## ELKS/RAB6-interacting/CAST family member 1 (ERC1) in Chlorocebus sabaeus

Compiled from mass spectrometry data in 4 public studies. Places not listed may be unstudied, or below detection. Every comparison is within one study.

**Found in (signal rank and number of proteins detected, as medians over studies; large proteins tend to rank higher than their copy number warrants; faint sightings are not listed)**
• Vero E6 cells; no. 500 of 5100 (2 studies, 270 to 730)
• Vero E6 cells (Chlorocebus sabaeus with Severe acute respiratory syndrome coronavirus 2); no. 680 of 4400 (3 studies, 280 to 1500)
• COS-7 cells; no. 2400 of 7900 (1 study)